## Secreted frizzled-related protein 1 (SFRP1), Equus caballus

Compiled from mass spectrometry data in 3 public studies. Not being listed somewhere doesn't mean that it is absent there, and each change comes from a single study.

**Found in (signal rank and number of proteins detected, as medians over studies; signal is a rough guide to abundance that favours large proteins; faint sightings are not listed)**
* articular cartilage  rank 1100 of 3000 (1 study)
* myofibroblasts  rank 1600 of 3200 (1 study)
* deep digital flexor tendon  rank 2700 of 3900 (1 study)

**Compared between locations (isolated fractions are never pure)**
* deep digital flexor tendon vs common digital extensor tendon — Equus caballus — 1.7x higher (n=19)